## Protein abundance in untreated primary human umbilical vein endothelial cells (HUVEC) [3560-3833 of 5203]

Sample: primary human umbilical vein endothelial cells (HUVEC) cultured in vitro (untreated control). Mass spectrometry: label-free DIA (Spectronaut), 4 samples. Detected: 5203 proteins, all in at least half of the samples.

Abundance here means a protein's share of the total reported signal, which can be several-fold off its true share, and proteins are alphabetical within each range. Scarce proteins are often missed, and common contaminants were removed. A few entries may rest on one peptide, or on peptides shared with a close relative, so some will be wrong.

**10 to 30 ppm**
{"gene_name": "ABCA4", "description": "Retinal-specific phospholipid-transporting ATPase ABCA4"}
{"gene_name": "ABCB7", "description": "Iron-sulfur clusters transporter ABCB7, mitochondrial"}
{"gene_name": "ABCD1", "description": "ATP-binding cassette sub-family D member 1"}
{"gene_name": "ABI3", "description": "ABI gene family member 3"}
{"gene_name": "ACAP2", "description": "Arf-GAP with coiled-coil, ANK repeat and PH domain-containing protein 2"}
{"gene_name": "ACBD5", "description": "Acyl-CoA-binding domain-containing protein 5"}
{"gene_name": "ADAM15", "description": "Disintegrin and metalloproteinase domain-containing protein 15"}
{"gene_name": "AKR1C3", "description": "Aldo-keto reductase family 1 member C3"}
{"gene_name": "AKT1S1", "description": "Proline-rich AKT1 substrate 1"}
{"gene_name": "ANGEL2", "description": "Protein angel homolog 2"}
{"gene_name": "APCS", "description": "Serum amyloid P-component"}
{"gene_name": "APOO", "description": "MICOS complex subunit MIC26"}
{"gene_name": "ARHGAP31", "description": "Rho GTPase-activating protein 31"}
{"gene_name": "ASRGL1", "description": "Isoaspartyl peptidase/L-asparaginase"}
{"gene_name": "ATG16L1", "description": "Autophagy-related protein 16-1"}
{"gene_name": "BCL9", "description": "B-cell CLL/lymphoma 9 protein"}
{"gene_name": "BNIP2", "description": "BCL2/adenovirus E1B 19 kDa protein-interacting protein 2"}
{"gene_name": "BST1", "description": "ADP-ribosyl cyclase/cyclic ADP-ribose hydrolase 2"}
{"gene_name": "C11orf98", "description": "Uncharacterized protein C11orf98"}
{"gene_name": "C19orf67", "description": "UPF0575 protein C19orf67"}
{"gene_name": "CAMSAP2", "description": "Calmodulin-regulated spectrin-associated protein 2"}
{"gene_name": "CASK", "description": "Peripheral plasma membrane protein CASK"}
{"gene_name": "CCDC51", "description": "Mitochondrial potassium channel"}
{"gene_name": "CCDC82", "description": "Coiled-coil domain-containing protein 82"}
{"gene_name": "CDC40", "description": "Pre-mRNA-processing factor 17"}
{"gene_name": "CDK5", "description": "Cyclin-dependent kinase 5"}
{"gene_name": "CELF2", "description": "CUGBP Elav-like family member 2"}
{"gene_name": "CERS6", "description": "Ceramide synthase 6"}
{"gene_name": "CIAO2B", "description": "Cytosolic iron-sulfur assembly component 2B"}
{"gene_name": "CLN6", "description": "Ceroid-lipofuscinosis neuronal protein 6"}
{"gene_name": "CMIP", "description": "C-Maf-inducing protein"}
{"gene_name": "CNOT10", "description": "CCR4-NOT transcription complex subunit 10"}
{"gene_name": "COA3", "description": "Cytochrome c oxidase assembly factor 3 homolog, mitochondrial"}
{"gene_name": "COG6", "description": "Conserved oligomeric Golgi complex subunit 6"}
{"gene_name": "COIL", "description": "Coilin"}
{"gene_name": "COMMD7", "description": "COMM domain-containing protein 7"}
{"gene_name": "COMMD8", "description": "COMM domain-containing protein 8"}
{"gene_name": "COX17", "description": "Cytochrome c oxidase copper chaperone"}
{"gene_name": "CREBZF", "description": "CREB/ATF bZIP transcription factor"}
{"gene_name": "DCP1A", "description": "mRNA-decapping enzyme 1A"}
{"gene_name": "DCUN1D1", "description": "DCN1-like protein 1"}
{"gene_name": "DHPS", "description": "Deoxyhypusine synthase"}
{"gene_name": "DIP2B", "description": "Disco-interacting protein 2 homolog B"}
{"gene_name": "DNAJC1", "description": "DnaJ homolog subfamily C member 1"}
{"gene_name": "DRAP1", "description": "Dr1-associated corepressor"}
{"gene_name": "EIPR1", "description": "EARP and GARP complex-interacting protein 1"}
{"gene_name": "ELMO2", "description": "Engulfment and cell motility protein 2"}
{"gene_name": "ENY2", "description": "Transcription and mRNA export factor ENY2"}
{"gene_name": "ERLEC1", "description": "Endoplasmic reticulum lectin 1"}
{"gene_name": "ERMP1", "description": "Endoplasmic reticulum metallopeptidase 1"}
{"gene_name": "EXOG", "description": "Nuclease EXOG, mitochondrial"}
{"gene_name": "EXT2", "description": "Exostosin-2"}
{"gene_name": "FAM199X", "description": "Protein FAM199X"}
{"gene_name": "FBH1", "description": "F-box DNA helicase 1"}
{"gene_name": "FBN1", "description": "Fibrillin-1"}
{"gene_name": "FBXO22", "description": "F-box only protein 22"}
{"gene_name": "FBXO38", "description": "F-box only protein 38"}
{"gene_name": "FBXO7", "description": "F-box only protein 7"}
{"gene_name": "FKBP14", "description": "Peptidyl-prolyl cis-trans isomerase FKBP14"}
{"gene_name": "FN3KRP", "description": "Ketosamine-3-kinase"}
{"gene_name": "FNBP1", "description": "Formin-binding protein 1"}
{"gene_name": "FRG1", "description": "Protein FRG1"}
{"gene_name": "FSTL1", "description": "Follistatin-related protein 1"}
{"gene_name": "FXN", "description": "Frataxin, mitochondrial"}
{"gene_name": "GCFC2", "description": "Intron Large complex component GCFC2"}
{"gene_name": "GGA1", "description": "ADP-ribosylation factor-binding protein GGA1"}
{"gene_name": "GKN3P", "description": "Gastrokine-3"}
{"gene_name": "GNL2", "description": "Nucleolar GTP-binding protein 2"}
{"gene_name": "GTF2H4", "description": "General transcription factor IIH subunit 4"}
{"gene_name": "GTF3C3", "description": "General transcription factor 3C polypeptide 3"}
{"gene_name": "H2BC20P/H2BC19P", "description": "Putative histone H2B type 2-C"}
{"gene_name": "HDAC7", "description": "Histone deacetylase 7"}
{"gene_name": "HID1", "description": "Protein HID1"}
{"gene_name": "IFI35", "description": "Interferon-induced 35 kDa protein"}
{"gene_name": "IKBKB", "description": "Inhibitor of nuclear factor kappa-B kinase subunit beta"}
{"gene_name": "IL1RAP", "description": "Interleukin-1 receptor accessory protein"}
{"gene_name": "INPP1", "description": "Inositol polyphosphate 1-phosphatase"}
{"gene_name": "INTS4", "description": "Integrator complex subunit 4"}
{"gene_name": "INTS6", "description": "Integrator complex subunit 6"}
{"gene_name": "IRF3", "description": "Interferon regulatory factor 3"}
{"gene_name": "ISY1", "description": "Pre-mRNA-splicing factor ISY1 homolog"}
{"gene_name": "JMJD6", "description": "Bifunctional arginine demethylase and lysyl-hydroxylase JMJD6"}
{"gene_name": "KDSR", "description": "3-ketodihydrosphingosine reductase"}
{"gene_name": "KIF11", "description": "Kinesin-like protein KIF11"}
{"gene_name": "KIF1C", "description": "Kinesin-like protein KIF1C"}
{"gene_name": "KRAS", "description": "GTPase KRas"}
{"gene_name": "LARS2", "description": "Leucine--tRNA ligase, mitochondrial"}
{"gene_name": "LCMT1", "description": "Leucine carboxyl methyltransferase 1"}
{"gene_name": "LRRCC1", "description": "Leucine-rich repeat and coiled-coil domain-containing protein 1"}
{"gene_name": "MAFF", "description": "Transcription factor MafF"}
{"gene_name": "MAP4K5", "description": "Mitogen-activated protein kinase kinase kinase kinase 5"}
{"gene_name": "MEAK7", "description": "MTOR-associated protein MEAK7"}
{"gene_name": "MED24", "description": "Mediator of RNA polymerase II transcription subunit 24"}
{"gene_name": "MEST", "description": "Mesoderm-specific transcript homolog protein"}
{"gene_name": "MFGE8", "description": "Lactadherin"}
{"gene_name": "MLH1", "description": "DNA mismatch repair protein Mlh1"}
{"gene_name": "MMTAG2", "description": "Multiple myeloma tumor-associated protein 2"}
{"gene_name": "MPDZ", "description": "Multiple PDZ domain protein"}
{"gene_name": "MPG", "description": "DNA-3-methyladenine glycosylase"}
{"gene_name": "MPZL1", "description": "Myelin protein zero-like protein 1"}
{"gene_name": "MRI1", "description": "Methylthioribose-1-phosphate isomerase"}
{"gene_name": "MRPL10", "description": "Large ribosomal subunit protein uL10m"}
{"gene_name": "MRPL14", "description": "Large ribosomal subunit protein uL14m"}
{"gene_name": "MRPL47", "description": "Large ribosomal subunit protein uL29m"}
{"gene_name": "MRPL48", "description": "Large ribosomal subunit protein mL48"}
{"gene_name": "MRPS33", "description": "Small ribosomal subunit protein mS33"}
{"gene_name": "MSRA", "description": "Mitochondrial peptide methionine sulfoxide reductase"}
{"gene_name": "MT-CO1", "description": "Cytochrome c oxidase subunit 1"}
{"gene_name": "MT-ND4", "description": "NADH-ubiquinone oxidoreductase chain 4"}
{"gene_name": "MT-ND5", "description": "NADH-ubiquinone oxidoreductase chain 5"}
{"gene_name": "MVD", "description": "Diphosphomevalonate decarboxylase"}
{"gene_name": "MXRA7", "description": "Matrix-remodeling-associated protein 7"}
{"gene_name": "MYH15", "description": "Myosin-15"}
{"gene_name": "MYLK", "description": "Myosin light chain kinase, smooth muscle"}
{"gene_name": "MYO18A", "description": "Unconventional myosin-XVIIIa"}
{"gene_name": "NAT1", "description": "Arylamine N-acetyltransferase 1"}
{"gene_name": "NAXD", "description": "ATP-dependent (S)-NAD(P)H-hydrate dehydratase"}
{"gene_name": "NCAPG2", "description": "Condensin-2 complex subunit G2"}
{"gene_name": "NCOA7", "description": "Nuclear receptor coactivator 7"}
{"gene_name": "NDC1", "description": "Nucleoporin NDC1"}
{"gene_name": "NDUFB1", "description": "NADH dehydrogenase [ubiquinone] 1 beta subcomplex subunit 1"}
{"gene_name": "NDUFS6", "description": "NADH dehydrogenase [ubiquinone] iron-sulfur protein 6, mitochondrial"}
{"gene_name": "NFIB", "description": "Nuclear factor 1 B-type"}
{"gene_name": "NKD1", "description": "Protein naked cuticle homolog 1"}
{"gene_name": "NME4", "description": "Nucleoside diphosphate kinase, mitochondrial"}
{"gene_name": "NMNAT1", "description": "Nicotinamide/nicotinic acid mononucleotide adenylyltransferase 1"}
{"gene_name": "NOP10", "description": "H/ACA ribonucleoprotein complex subunit 3"}
{"gene_name": "NRCAM", "description": "Neuronal cell adhesion molecule"}
{"gene_name": "NSA2", "description": "Ribosome biogenesis protein NSA2 homolog"}
{"gene_name": "NUDT9", "description": "ADP-ribose pyrophosphatase, mitochondrial"}
{"gene_name": "OGFOD1", "description": "Prolyl 3-hydroxylase OGFOD1"}
{"gene_name": "OR4K3", "description": "Olfactory receptor 4K3"}
{"gene_name": "OS9", "description": "Protein OS-9"}
{"gene_name": "P2RX4", "description": "P2X purinoceptor 4"}
{"gene_name": "PAK1IP1", "description": "p21-activated protein kinase-interacting protein 1"}
{"gene_name": "PAK4", "description": "Serine/threonine-protein kinase PAK 4"}
{"gene_name": "PANK4", "description": "4'-phosphopantetheine phosphatase"}
{"gene_name": "PDE3A", "description": "cGMP-inhibited 3',5'-cyclic phosphodiesterase 3A"}
{"gene_name": "PEX14", "description": "Peroxisomal membrane protein PEX14"}
{"gene_name": "PEX19", "description": "Peroxisomal biogenesis factor 19"}
{"gene_name": "PITHD1", "description": "PITH domain-containing protein 1"}
{"gene_name": "PLA2G15", "description": "Lysosomal phospholipase A and acyltransferase"}
{"gene_name": "POLR1G", "description": "DNA-directed RNA polymerase I subunit RPA34"}
{"gene_name": "POM121C", "description": "Nuclear envelope pore membrane protein POM 121C"}
{"gene_name": "PPIG", "description": "Peptidyl-prolyl cis-trans isomerase G"}
{"gene_name": "PPIL4", "description": "Peptidyl-prolyl cis-trans isomerase-like 4"}
{"gene_name": "PSMG1", "description": "Proteasome assembly chaperone 1"}
{"gene_name": "PTP4A2", "description": "Protein tyrosine phosphatase type IVA 2"}
{"gene_name": "PYCR3", "description": "Pyrroline-5-carboxylate reductase 3"}
{"gene_name": "QTRT1", "description": "Queuine tRNA-ribosyltransferase catalytic subunit 1"}
{"gene_name": "RAB11FIP1", "description": "Rab11 family-interacting protein 1"}
{"gene_name": "RAB3A", "description": "Ras-related protein Rab-3A"}
{"gene_name": "RAB9A", "description": "Ras-related protein Rab-9A"}
{"gene_name": "RAF1", "description": "RAF proto-oncogene serine/threonine-protein kinase"}
{"gene_name": "RDH13", "description": "Retinol dehydrogenase 13"}
{"gene_name": "RIPK1", "description": "Receptor-interacting serine/threonine-protein kinase 1"}
{"gene_name": "RPL22L1", "description": "Ribosomal protein eL22-like"}
{"gene_name": "RRP15", "description": "RRP15-like protein"}
{"gene_name": "S1PR1", "description": "Sphingosine 1-phosphate receptor 1"}
{"gene_name": "SH3RF2", "description": "E3 ubiquitin-protein ligase SH3RF2"}
{"gene_name": "SHMT1", "description": "Serine hydroxymethyltransferase, cytosolic"}
{"gene_name": "SIAE", "description": "Sialate O-acetylesterase"}
{"gene_name": "SLC12A6", "description": "Solute carrier family 12 member 6"}
{"gene_name": "SLC35B2", "description": "Adenosine 3'-phospho 5'-phosphosulfate transporter 1"}
{"gene_name": "SLFN11", "description": "Schlafen family member 11"}
{"gene_name": "SMARCAD1", "description": "SWI/SNF-related matrix-associated actin-dependent regulator of chromatin subfamily A containing DEAD/H box 1"}
{"gene_name": "SMC6", "description": "Structural maintenance of chromosomes protein 6"}
{"gene_name": "SNX27", "description": "Sorting nexin-27"}
{"gene_name": "SPC25", "description": "Kinetochore protein Spc25"}
{"gene_name": "SRC", "description": "Proto-oncogene tyrosine-protein kinase Src"}
{"gene_name": "STARD3NL", "description": "STARD3 N-terminal-like protein"}
{"gene_name": "STAT2", "description": "Signal transducer and activator of transcription 2"}
{"gene_name": "STX3", "description": "Syntaxin-3"}
{"gene_name": "STX6", "description": "Syntaxin-6"}
{"gene_name": "TACO1", "description": "Translational activator of cytochrome c oxidase 1"}
{"gene_name": "TAP2", "description": "Antigen peptide transporter 2"}
{"gene_name": "TAPBP", "description": "Tapasin"}
{"gene_name": "TATDN1", "description": "Deoxyribonuclease TATDN1"}
{"gene_name": "TBC1D23", "description": "TBC1 domain family member 23"}
{"gene_name": "TBCC", "description": "Tubulin-specific chaperone C"}
{"gene_name": "TCEAL3", "description": "Transcription elongation factor A protein-like 3"}
{"gene_name": "THOC5", "description": "THO complex subunit 5"}
{"gene_name": "TIMM8A", "description": "Mitochondrial import inner membrane translocase subunit Tim8 A"}
{"gene_name": "TIMMDC1", "description": "Complex I assembly factor TIMMDC1, mitochondrial"}
{"gene_name": "TMEM123", "description": "Porimin"}
{"gene_name": "TMEM245", "description": "Transmembrane protein 245"}
{"gene_name": "TMF1", "description": "TATA element modulatory factor"}
{"gene_name": "TP53I11", "description": "Tumor protein p53-inducible protein 11"}
{"gene_name": "TPRG1L", "description": "Tumor protein p63-regulated gene 1-like protein"}
{"gene_name": "TRAM2", "description": "Translocating chain-associated membrane protein 2"}
{"gene_name": "TRAPPC11", "description": "Trafficking protein particle complex subunit 11"}
{"gene_name": "TRAPPC5", "description": "Trafficking protein particle complex subunit 5"}
{"gene_name": "TRIR", "description": "Telomerase RNA component interacting RNase"}
{"gene_name": "TSPAN14", "description": "Tetraspanin-14"}
{"gene_name": "UBE2E2", "description": "Ubiquitin-conjugating enzyme E2 E2"}
{"gene_name": "UBR5", "description": "E3 ubiquitin-protein ligase UBR5"}
{"gene_name": "UCK2", "description": "Uridine-cytidine kinase 2"}
{"gene_name": "UQCR11", "description": "Cytochrome b-c1 complex subunit 10"}
{"gene_name": "UTP11", "description": "Probable U3 small nucleolar RNA-associated protein 11"}
{"gene_name": "UTP3", "description": "Something about silencing protein 10"}
{"gene_name": "VAMP8", "description": "Vesicle-associated membrane protein 8"}
{"gene_name": "VPS41", "description": "Vacuolar protein sorting-associated protein 41 homolog"}
{"gene_name": "WASL", "description": "Actin nucleation-promoting factor WASL"}
{"gene_name": "WDHD1", "description": "WD repeat and HMG-box DNA-binding protein 1"}
{"gene_name": "WLS", "description": "Protein wntless homolog"}
{"gene_name": "WTAP", "description": "Pre-mRNA-splicing regulator WTAP"}
{"gene_name": "XRCC4", "description": "DNA repair protein XRCC4"}
{"gene_name": "YTHDC1", "description": "YTH domain-containing protein 1"}
{"gene_name": "ZC3HC1", "description": "Zinc finger C3HC-type protein 1"}
{"gene_name": "ZFPL1", "description": "Zinc finger protein-like 1"}
{"gene_name": "ZNF598", "description": "E3 ubiquitin-protein ligase ZNF598"}

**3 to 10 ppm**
{"symbol": "ABCB10", "description": "ATP-binding cassette sub-family B member 10, mitochondrial"}
{"symbol": "ARPIN", "description": "Arpin"}
{"symbol": "ATP11C", "description": "Phospholipid-transporting ATPase IG"}
{"symbol": "CGN", "description": "Cingulin"}
{"symbol": "CNPY3", "description": "Protein canopy homolog 3"}
{"symbol": "COL6A5", "description": "Collagen alpha-5(VI) chain"}
{"symbol": "COLEC12", "description": "Collectin-12"}
{"symbol": "CYP51A1", "description": "Lanosterol 14-alpha demethylase"}
{"symbol": "DCAF8", "description": "DDB1- and CUL4-associated factor 8"}
{"symbol": "DDX41", "description": "Probable ATP-dependent RNA helicase DDX41"}
{"symbol": "DPYSL4", "description": "Dihydropyrimidinase-related protein 4"}
{"symbol": "DSP", "description": "Desmoplakin"}
{"symbol": "EIF4E2", "description": "Eukaryotic translation initiation factor 4E type 2"}
{"symbol": "EPB41L1", "description": "Band 4.1-like protein 1"}
{"symbol": "FAM184B", "description": "Protein FAM184B"}
{"symbol": "FLI1", "description": "Friend leukemia integration 1 transcription factor"}
{"symbol": "FOXRED1", "description": "FAD-dependent oxidoreductase domain-containing protein 1"}
{"symbol": "GIMAP2", "description": "GTPase IMAP family member 2"}
{"symbol": "GINS2", "description": "DNA replication complex GINS protein PSF2"}
{"symbol": "GNG11", "description": "Guanine nucleotide-binding protein G(I)/G(S)/G(O) subunit gamma-11"}
{"symbol": "HINT2", "description": "Adenosine 5'-monophosphoramidase HINT2"}
{"symbol": "IAH1", "description": "Isoamyl acetate-hydrolyzing esterase 1 homolog"}
{"symbol": "KIF16B", "description": "Kinesin-like protein KIF16B"}
{"symbol": "LIG3", "description": "DNA ligase 3"}
{"symbol": "LOXL2", "description": "Lysyl oxidase homolog 2"}
{"symbol": "LRSAM1", "description": "E3 ubiquitin-protein ligase LRSAM1"}
{"symbol": "MAK16", "description": "Protein MAK16 homolog"}
{"symbol": "MCAT", "description": "Malonyl-CoA-acyl carrier protein transacylase, mitochondrial"}
{"symbol": "METTL13", "description": "eEF1A lysine and N-terminal methyltransferase"}
{"symbol": "MRPS21", "description": "Small ribosomal subunit protein bS21m"}
{"symbol": "NADSYN1", "description": "Glutamine-dependent NAD(+) synthetase"}
{"symbol": "NDUFAF3", "description": "NADH dehydrogenase [ubiquinone] 1 alpha subcomplex assembly factor 3"}
{"symbol": "NOL4L", "description": "Nucleolar protein 4-like"}
{"symbol": "NQO2", "description": "Ribosyldihydronicotinamide dehydrogenase [quinone]"}
{"symbol": "NTMT1", "description": "N-terminal Xaa-Pro-Lys N-methyltransferase 1"}
{"symbol": "PALD1", "description": "Paladin"}
{"symbol": "PAM16", "description": "Mitochondrial import inner membrane translocase subunit TIM16"}
{"symbol": "PCCB", "description": "Propionyl-CoA carboxylase beta chain, mitochondrial"}
{"symbol": "PLSCR3", "description": "Phospholipid scramblase 3"}
{"symbol": "POLR2J/POLR2J2/POLR2J3", "description": "DNA-directed RNA polymerase II subunit RPB11-a"}
{"symbol": "PPM1A", "description": "Protein phosphatase 1A"}
{"symbol": "PPP2CA", "description": "Serine/threonine-protein phosphatase 2A catalytic subunit alpha isoform"}
{"symbol": "PTPMT1", "description": "Phosphatidylglycerophosphatase and protein-tyrosine phosphatase 1"}
{"symbol": "RAB31", "description": "Ras-related protein Rab-31"}
{"symbol": "RANBP9", "description": "Ran-binding protein 9"}
{"symbol": "RBM27", "description": "RNA-binding protein 27"}
{"symbol": "SAP30BP", "description": "SAP30-binding protein"}
{"symbol": "SDF2L1", "description": "Stromal cell-derived factor 2-like protein 1"}
{"symbol": "SETDB2", "description": "Histone-lysine N-methyltransferase SETDB2"}
{"symbol": "SLU7", "description": "Pre-mRNA-splicing factor SLU7"}
{"symbol": "SRR", "description": "Serine racemase"}
{"symbol": "SUGP2", "description": "SURP and G-patch domain-containing protein 2"}
{"symbol": "TAB1", "description": "TGF-beta-activated kinase 1 and MAP3K7-binding protein 1"}
{"symbol": "TARS2", "description": "Threonine--tRNA ligase, mitochondrial"}
{"symbol": "TCF25", "description": "Ribosome quality control complex subunit TCF25"}
{"symbol": "TCF4", "description": "Transcription factor 4"}
{"symbol": "TERF2IP", "description": "Telomeric repeat-binding factor 2-interacting protein 1"}
{"symbol": "THOC3", "description": "THO complex subunit 3"}
{"symbol": "TIMM8B", "description": "Mitochondrial import inner membrane translocase subunit Tim8 B"}
{"symbol": "TMA16", "description": "Translation machinery-associated protein 16"}
{"symbol": "TTC38", "description": "Tetratricopeptide repeat protein 38"}
{"symbol": "VTI1A", "description": "Vesicle transport through interaction with t-SNAREs homolog 1A"}
{"symbol": "ZMYND8", "description": "MYND-type zinc finger-containing chromatin reader ZMYND8"}